== Tbc1d31 – TBC1 domain family member 31, Mus musculus ==

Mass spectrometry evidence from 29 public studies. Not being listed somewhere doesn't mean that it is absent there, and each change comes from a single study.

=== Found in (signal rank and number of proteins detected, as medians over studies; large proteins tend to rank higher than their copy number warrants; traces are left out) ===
cortical GFP-negative cells | #1400 of 4700 (1 study)
round spermatids | #2600 of 7000 (1 study)
primary myoblasts | #2600 of 4100 (1 study)
spermatocytes | #3400 of 7000 (1 study)
embryonic stem cells | #3200 of 5200 (3 studies, 3100 to 3700)
spermatogonia | #3700 of 5900 (2 studies, 2900 to 4400)
Hepa 1-6 cells | #4200 of 7800 (1 study)
IMG microglial cells | #4500 of 8300 (1 study)
ML-1 cells | #4200 of 7000 (1 study)
embryonic fibroblasts | #4400 of 6500 (1 study)
CD4+ T cells | #4600 of 7100 (1 study)
hepatoma cells | #5200 of 8600 (1 study)
Th2 cells | #4900 of 7100 (1 study)
pluripotent stem cells | #4900 of 7000 (1 study)
testis | #6000 of 9500 (2 studies, 5900 to 6100)

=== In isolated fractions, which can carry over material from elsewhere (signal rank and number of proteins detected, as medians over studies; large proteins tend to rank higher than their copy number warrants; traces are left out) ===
B16-F10 cells, protein aggregates | #350 of 1400 (1 study)
pachytene/diplotene/diakinesis spermatocytes, chromatin | #580 of 2000 (1 study)
pluripotent stem cells, chromatin | #1100 of 5600 (1 study)
gonadal white adipocytes, culture medium | #1500 of 6900 (1 study)

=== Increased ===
primary B cells from mouse lymph nodes; MYCi361 vs untreated, both activated: 6x (n=3)
primary B cells from mouse lymph nodes; activated vs naive: quantified only in Activated control (n=3)
in vitro activated cytotoxic T lymphocytes from mouse, maintained in IL-2; Usp30 knockout vs wild type, IL-2 maintained: 1.9x (n=4)
in vitro activated cytotoxic T lymphocytes from mouse, maintained in IL-2; Usp30 knockout vs wild type, both restimulated with anti-CD3 for 4.5 h: 2.1x (n=4)
in vitro activated cytotoxic T lymphocytes from mouse, maintained in IL-2; Usp30 knockout vs wild type, both restimulated with anti-CD3 for 4.5 h plus cycloheximide: 3x (n=4)
sorted male germ cells from mouse testis; early pachytene vs zygotene spermatocytes: 2.4x (n=3)
testes of adult mice; Mov10l1 conditional knockout vs littermate control: 3.7x (n=5)

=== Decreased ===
CD19+ B cells sorted from lymph nodes of adult C57BL/6 mice; LPS and IL-4 (24 h) vs naive: 2.7x (n=3)
mouse EPP2 pancreatic cancer cells with doxycycline-induced Cas9; Elp3 knockout vs control, both with 50 nM rapamycin: 1.7x (n=5)
mouse EPP2 pancreatic cancer cells with doxycycline-induced Cas9; 50 nM rapamycin (40 h) vs DMSO in Elp3 knockout cells: 1.6x (n=5)
mouse Hepa1-6 hepatoma cells; 6-AN/Cys@ZIF-8 (24 h) vs untreated: 1.5x (n=4)
whole lung of C57BL/6 mice; old (24 months) vs young (3 months): quantified only in young (n=4)
mouse MH22a hepatoma cells; tirapazamine-resistant subline (kept in 5 µM tirapazamine) vs parental line: 1.4x (n=3)
MutuDC dendritic cell line from mouse; CpG vs mock: 3.9x (n=3)
sorted male germ cells from mouse testis; round spermatids vs late diplotene spermatocytes: 1.6x (n=3)

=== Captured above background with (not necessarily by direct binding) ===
streptavidin pull-downs from biotin-labelled mouse IMCD3 cells; cilia-targeted BioID2 vs BioID2 alone, both wild type: quantified only in cilia-BioID2 WT (n=6, technical repeats)

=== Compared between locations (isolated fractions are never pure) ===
Mus musculus; GFP-positive interneurons vs GFP-negative cells, both sham: 1.7x higher (n=6)

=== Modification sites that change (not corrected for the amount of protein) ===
S838 phosphorylation (Q6NXY1): mouse Ba/F3 pro-B cells expressing JAK2; JAK2 V617F vs wild-type JAK2, both untreated: quantified only in WT untreated (n=4)
S838 phosphorylation (Q6NXY1): mouse Ba/F3 pro-B cells expressing JAK2; EPO vs untreated, wild-type JAK2: quantified only in WT untreated (n=4)